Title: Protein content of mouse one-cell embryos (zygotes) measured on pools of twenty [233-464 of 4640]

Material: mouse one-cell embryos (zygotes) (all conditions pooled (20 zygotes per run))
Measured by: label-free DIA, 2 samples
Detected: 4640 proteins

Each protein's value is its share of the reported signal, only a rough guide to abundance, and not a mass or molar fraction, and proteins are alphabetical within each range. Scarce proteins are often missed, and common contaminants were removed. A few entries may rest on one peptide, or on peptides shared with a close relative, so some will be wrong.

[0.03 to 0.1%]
Gene	Accession	Protein
Aco1	P28271	Cytoplasmic aconitate hydratase
Aco2	Q99KI0	Aconitate hydratase, mitochondrial
Acp1	Q9D358	Low molecular weight phosphotyrosine protein phosphatase
Actn4	P57780	Alpha-actinin-4
Adh5	P28474	Alcohol dehydrogenase class-3
Adk	P55264	Adenosine kinase
Adprh	P54923	ADP-ribosylhydrolase ARH1
Aifm1	Q9Z0X1	Apoptosis-inducing factor 1, mitochondrial
Aldh4a1	Q8CHT0	Delta-1-pyrroline-5-carboxylate dehydrogenase, mitochondrial
Aldh6a1	Q9EQ20	Methylmalonate-semialdehyde/malonate-semialdehyde dehydrogenase [acylating], mitochondrial
Anp32a	O35381	Acidic leucine-rich nuclear phosphoprotein 32 family member A
Ap1b1	O35643	AP-1 complex subunit beta-1
Ap1m1	P35585	AP-1 complex subunit mu-1
Arcn1	Q5XJY5	Coatomer subunit delta
Arhgdia	Q99PT1	Rho GDP-dissociation inhibitor 1
Arl8a	Q8VEH3	ADP-ribosylation factor-like protein 8A
Arl8b	Q9CQW2	ADP-ribosylation factor-like protein 8B
Arpc4	P59999	Actin-related protein 2/3 complex subunit 4
Aspscr1	Q8VBT9	Tether containing UBX domain for GLUT4
Astl	Q6HA09	Astacin-like metalloendopeptidase
Atg16l1	Q8C0J2	Autophagy-related protein 16-1
Atl1	Q8BH66	Atlastin-1
Atp1a1	Q8VDN2	Sodium/potassium-transporting ATPase subunit alpha-1
Atp5f1c	Q91VR2	ATP synthase F(1) complex subunit gamma, mitochondrial
Atp5f1d	Q9D3D9	ATP synthase F(1) complex subunit delta, mitochondrial
Atp6v1a	P50516	V-type proton ATPase catalytic subunit A
Atp6v1b2	P62814	V-type proton ATPase subunit B, brain isoform
Bscl2	Q9Z2E9	Seipin
Capza1	P47753	F-actin-capping protein subunit alpha-1
Ccdc50	Q810U5	Coiled-coil domain-containing protein 50
Ccdc88b	Q4QRL3	Coiled-coil domain-containing protein 88B
Cct5	P80316	T-complex protein 1 subunit epsilon
Cdk1	P11440	Cyclin-dependent kinase 1
Chdh	Q8BJ64	Choline dehydrogenase, mitochondrial
Chek1	O35280	Serine/threonine-protein kinase Chk1
Clpb	Q60649	Mitochondrial disaggregase
Clybl	Q8R4N0	Citramalyl-CoA lyase, mitochondrial
Coasy	Q9DBL7	Bifunctional coenzyme A synthase
Copb1	Q9JIF7	Coatomer subunit beta
Copg1	Q9QZE5	Coatomer subunit gamma-1
Copg2	Q9QXK3	Coatomer subunit gamma-2
Cops2	P61202	COP9 signalosome complex subunit 2
Cops4	O88544	COP9 signalosome complex subunit 4
Cops6	O88545	COP9 signalosome complex subunit 6
Cops7a	Q9CZ04	COP9 signalosome complex subunit 7a
Coro1c	Q9WUM4	Coronin-1C
Cpa1	Q7TPZ8	Carboxypeptidase A1
Cpt2	P52825	Carnitine O-palmitoyltransferase 2, mitochondrial
Crym	O54983	Ketimine reductase mu-crystallin
Cse1l	Q9ERK4	Exportin-2
Ctps1	P70698	CTP synthase 1
Cul4b	A2A432	Cullin-4B
Dcakd	Q8BHC4	Dephospho-CoA kinase domain-containing protein
Ddi2	A2ADY9	Protein DDI1 homolog 2
Ddx1	Q91VR5	ATP-dependent RNA helicase DDX1
Diaph1	O08808	Protein diaphanous homolog 1
Dnaja1	P63037	DnaJ homolog subfamily A member 1
Dnaja4	Q9JMC3	DnaJ homolog subfamily A member 4
Dstn	Q9R0P5	Destrin
Dync1h1	Q9JHU4	Cytoplasmic dynein 1 heavy chain 1
Ecpas	Q6PDI5	Proteasome adapter and scaffold protein ECM29
Eea1	Q8BL66	Early endosome antigen 1
Eif2s1	Q6ZWX6	Eukaryotic translation initiation factor 2 subunit 1
Eif2s3y	Q9Z0N2	Eukaryotic translation initiation factor 2 subunit 3, Y-linked
Eif4e1b	Q3UTA9	Eukaryotic translation initiation factor 4E type 1B
Eif4g1	Q6NZJ6	Eukaryotic translation initiation factor 4 gamma 1
Eif5a	P63242	Eukaryotic translation initiation factor 5A-1
Eif6	O55135	Eukaryotic translation initiation factor 6
Elmod2	Q8BGF6	ELMO domain-containing protein 2
Eloc	P83940	Elongin-C
Eprs1	Q8CGC7	Bifunctional glutamate/proline--tRNA ligase
Fam151a	Q8QZW3	Protein FAM151A
Fkbp4	P30416	Peptidyl-prolyl cis-trans isomerase FKBP4
G3bp2	P97379	Ras GTPase-activating protein-binding protein 2
Gatd3	Q9D172	Glutamine amidotransferase-like class 1 domain-containing protein 3, mitochondrial
Gbe1	Q9D6Y9	1,4-alpha-glucan-branching enzyme
Gdf9	Q07105	Growth/differentiation factor 9
Glrx3	Q9CQM9	Glutaredoxin-3
Gpi	P06745	Glucose-6-phosphate isomerase
Grhpr	Q91Z53	Glyoxylate reductase/hydroxypyruvate reductase
Gsta4	P24472	Glutathione S-transferase A4
Gys1	Q9Z1E4	Glycogen [starch] synthase, muscle
H2ac4	C0HKE1	Histone H2A type 1-B
Hadha	Q8BMS1	Trifunctional enzyme subunit alpha, mitochondrial
Hars1	Q61035	Histidine--tRNA ligase, cytoplasmic
Hnrnpk	P61979	Heterogeneous nuclear ribonucleoprotein K
Hsd17b10	O08756	3-hydroxyacyl-CoA dehydrogenase type-2
Hspe1	Q64433	10 kDa heat shock protein, mitochondrial
Huwe1	Q7TMY8	E3 ubiquitin-protein ligase HUWE1
Idh1	O88844	Isocitrate dehydrogenase [NADP] cytoplasmic
Igf2bp3	Q9CPN8	Insulin-like growth factor 2 mRNA-binding protein 3
Ipo5	Q8BKC5	Importin-5
Isyna1	Q9JHU9	Inositol-3-phosphate synthase 1
Kdm2b	Q6P1G2	Lysine-specific demethylase 2B
Khdc1c	Q4KL78	KH homology domain-containing protein 1C
Kpna2	P52293	Importin subunit alpha-1
Lamb1	P02469	Laminin subunit beta-1
Lig1	P37913	DNA ligase 1
Lman1	Q9D0F3	Protein ERGIC-53
Lman2	Q9DBH5	Vesicular integral-membrane protein VIP36
Lpin2	Q99PI5	Phosphatidate phosphatase LPIN2
Lrrc47	Q505F5	Leucine-rich repeat-containing protein 47
Lsm14b	Q8CGC4	Protein LSM14 homolog B
Lsm3	P62311	U6 snRNA-associated Sm-like protein LSm3
Mad2l1	Q9Z1B5	Mitotic spindle assembly checkpoint protein MAD2A
Marchf5	Q3KNM2	E3 ubiquitin-protein ligase MARCHF5
Mat2b	Q99LB6	Methionine adenosyltransferase 2 subunit beta
Me2	Q99KE1	NAD-dependent malic enzyme, mitochondrial
Mgst3	Q9CPU4	Glutathione S-transferase 3, mitochondrial
Mms19	Q9D071	MMS19 nucleotide excision repair protein homolog
Mtco2	P00405	Cytochrome c oxidase subunit 2
Mthfd1	Q922D8	C-1-tetrahydrofolate synthase, cytoplasmic
Myh11	O08638	Myosin-11
Nasp	Q99MD9	Nuclear autoantigenic sperm protein
Naxe	Q8K4Z3	NAD(P)H-hydrate epimerase
Ncl	P09405	Nucleolin
Ndufs1	Q91VD9	NADH-ubiquinone oxidoreductase 75 kDa subunit, mitochondrial
Nipsnap2	O55126	Protein NipSnap homolog 2
Nln	Q91YP2	Neurolysin, mitochondrial
Nlrp4b	Q8C6J9	NACHT, LRR and PYD domains-containing protein 4B
Nlrp4c	Q3TKR3	NACHT, LRR and PYD domains-containing protein 4C
Nup85	Q8R480	Nuclear pore complex protein Nup85
Nup93	Q8BJ71	Nuclear pore complex protein Nup93
Oog1	E9Q5G7	Oogenesin-1
Opa1	P58281	Dynamin-like GTPase OPA1, mitochondrial
Ovgp1	Q62010	Oviduct-specific glycoprotein
Pabpc1	P29341	Polyadenylate-binding protein 1
Pacsin2	Q9WVE8	Protein kinase C and casein kinase substrate in neurons protein 2
Pafah1b1	P63005	Platelet-activating factor acetylhydrolase IB subunit beta
Pank2	Q7M753	Pantothenate kinase 2, mitochondrial
Park7	Q99LX0	Parkinson disease protein 7 homolog
Parp12	Q8BZ20	Protein mono-ADP-ribosyltransferase PARP12
Pc	Q05920	Pyruvate carboxylase, mitochondrial
Pcbp2	Q61990	Poly(rC)-binding protein 2
Pcna	P17918	Proliferating cell nuclear antigen
Pdha1	P35486	Pyruvate dehydrogenase E1 component subunit alpha, somatic form, mitochondrial
Pdxp	P60487	Chronophin
Pdzk1	Q9JIL4	Na(+)/H(+) exchange regulatory cofactor NHE-RF3
Pgk1	P09411	Phosphoglycerate kinase 1
Plat	P11214	Tissue-type plasminogen activator
Ppa1	Q9D819	Inorganic pyrophosphatase
Ppia	P17742	Peptidyl-prolyl cis-trans isomerase A
Ppib	P24369	Peptidyl-prolyl cis-trans isomerase B
Ppp1r7	Q3UM45	Protein phosphatase 1 regulatory subunit 7
Prkcsh	O08795	Glucosidase 2 subunit beta
Prune1	Q8BIW1	Exopolyphosphatase PRUNE1
Psmb6	Q60692	Proteasome subunit beta type-6
Psmd2	Q8VDM4	26S proteasome non-ATPase regulatory subunit 2
Psmf1	Q8BHL8	Proteasome inhibitor PI31 subunit
Ptbp2	Q91Z31	Polypyrimidine tract-binding protein 2
Qdpr	Q8BVI4	Dihydropteridine reductase
Rab2a	P53994	Ras-related protein Rab-2A
Rab3gap1	Q80UJ7	Rab3 GTPase-activating protein catalytic subunit
Rab3gap2	Q8BMG7	Rab3 GTPase-activating protein non-catalytic subunit
Rab4a	P56371	Ras-related protein Rab-4A
Rab5a	Q9CQD1	Ras-related protein Rab-5A
Rab5c	P35278	Ras-related protein Rab-5C
Rac1	P63001	Ras-related C3 botulinum toxin substrate 1
Rars1	Q9D0I9	Arginine--tRNA ligase, cytoplasmic
Rbbp7	Q60973	Histone-binding protein RBBP7
Rbx1	P62878	E3 ubiquitin-protein ligase RBX1
Rdh11	Q9QYF1	Retinol dehydrogenase 11
Rnf123	Q5XPI3	E3 ubiquitin-protein ligase RNF123
Rpap1	Q80TE0	RNA polymerase II-associated protein 1
Rpl13	P47963	Large ribosomal subunit protein eL13
Rpl15	Q9CZM2	Large ribosomal subunit protein eL15
Rpl18	P35980	Large ribosomal subunit protein eL18
Rpl19	P84099	Large ribosomal subunit protein eL19
Rpl23a	P62751	Large ribosomal subunit protein uL23
Rpl26	P61255	Large ribosomal subunit protein uL24
Rpl27a	P14115	Large ribosomal subunit protein uL15
Rpl3	P27659	Large ribosomal subunit protein uL3
Rpl6	P47911	Large ribosomal subunit protein eL6
Rpn1	Q91YQ5	Dolichyl-diphosphooligosaccharide--protein glycosyltransferase subunit 1
Rpn2	Q9DBG6	Dolichyl-diphosphooligosaccharide--protein glycosyltransferase subunit 2
Rps14	P62264	Small ribosomal subunit protein uS11
Rps23	P62267	Small ribosomal subunit protein uS12
Rps3a	P97351	Small ribosomal subunit protein eS1
Rps4x	P62702	Small ribosomal subunit protein eS4
Rps6	P62754	Small ribosomal subunit protein eS6
Rps7	P62082	Small ribosomal subunit protein eS7
Rps8	P62242	Small ribosomal subunit protein eS8
Rps9	Q6ZWN5	Small ribosomal subunit protein uS4
Rpsa	P14206	Small ribosomal subunit protein uS2
Rraga	Q80X95	Ras-related GTP-binding protein A
Rrm2b	Q6PEE3	Ribonucleoside-diphosphate reductase subunit M2 B
Ruvbl2	Q9WTM5	RuvB-like 2
S100a9	P31725	Protein S100-A9
Samm50	Q8BGH2	Sorting and assembly machinery component 50 homolog
Sart3	Q9JLI8	Spliceosome associated factor 3, U4/U6 recycling protein
Sec23a	Q01405	Protein transport protein Sec23A
Slbp	P97440	Histone RNA hairpin-binding protein
Slc25a15	Q9WVD5	Mitochondrial ornithine transporter 1
Sod1	P08228	Superoxide dismutase [Cu-Zn]
Srm	Q64674	Spermidine synthase
St13	Q99L47	Hsc70-interacting protein
Stoml2	Q99JB2	Stomatin-like protein 2, mitochondrial
Strn	O55106	Striatin
Sub1	P11031	Activated RNA polymerase II transcriptional coactivator p15
Tacc3	Q9JJ11	Transforming acidic coiled-coil-containing protein 3
Tcl1a	P56280	T-cell leukemia/lymphoma protein 1A
Tmed10	Q9D1D4	Transmembrane emp24 domain-containing protein 10
Tomm34	Q9CYG7	Mitochondrial import receptor subunit TOM34
Tpmt	O55060	Thiopurine S-methyltransferase
Tpt1	P63028	Translationally-controlled tumor protein
Trim28	Q62318	Transcription intermediary factor 1-beta
Tuba3a	P05214	Tubulin alpha-3 chain
Tuba4a	P68368	Tubulin alpha-4A chain
Tubb4a	Q9D6F9	Tubulin beta-4A chain
Tufm	Q8BFR5	Elongation factor Tu, mitochondrial
Txndc5	Q91W90	Thioredoxin domain-containing protein 5
Txnl1	Q8CDN6	Thioredoxin-like protein 1
Uba2	Q9Z1F9	SUMO-activating enzyme subunit 2
Ube2d3	P61079	Ubiquitin-conjugating enzyme E2 D3
Ube2g1	P62254	Ubiquitin-conjugating enzyme E2 G1
Ubfd1	Q78JW9	Ubiquitin domain-containing protein UBFD1
Ubr4	A2AN08	E3 ubiquitin-protein ligase UBR4
Uchl3	Q9JKB1	Ubiquitin carboxyl-terminal hydrolase isozyme L3
Upf1	Q9EPU0	Regulator of nonsense transcripts 1
Uqcrc1	Q9CZ13	Cytochrome b-c1 complex subunit 1, mitochondrial
Uqcrc2	Q9DB77	Cytochrome b-c1 complex subunit 2, mitochondrial
Uqcrfs1	Q9CR68	Cytochrome b-c1 complex subunit Rieske, mitochondrial
Uso1	Q9Z1Z0	General vesicular transport factor p115
Usp15	Q8R5H1	Ubiquitin carboxyl-terminal hydrolase 15
Usp5	P56399	Ubiquitin carboxyl-terminal hydrolase 5
Vac14	Q80WQ2	Protein VAC14 homolog
Vdac2	Q60930	Non-selective voltage-gated ion channel VDAC2
Vps35	Q9EQH3	Vacuolar protein sorting-associated protein 35
Wdr82	Q8BFQ4	WD repeat-containing protein 82
Ywhah	P68510	14-3-3 protein eta
Zbed3	Q9D0L1	Zinc finger BED domain-containing protein 3
Zfp57	Q8C6P8	Zinc finger protein 57